Title: Plxnb3 (Plexin-B3), Rattus norvegicus [D3ZLH5]

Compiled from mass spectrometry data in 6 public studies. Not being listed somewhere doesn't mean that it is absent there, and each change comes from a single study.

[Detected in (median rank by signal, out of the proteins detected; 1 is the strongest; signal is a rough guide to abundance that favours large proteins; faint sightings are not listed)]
• oligodendrocyte precursor cells	rank 1300 of 3400 (1 study)
• spinal cord	rank 2500 of 6200 (3 studies, 1900 to 4400)
• trigeminal ganglion	rank 2700 of 4800 (1 study)

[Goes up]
• hippocampus of 8.5-month-old male rats | NHE6 knockout vs wild type | 1.5x (n=7)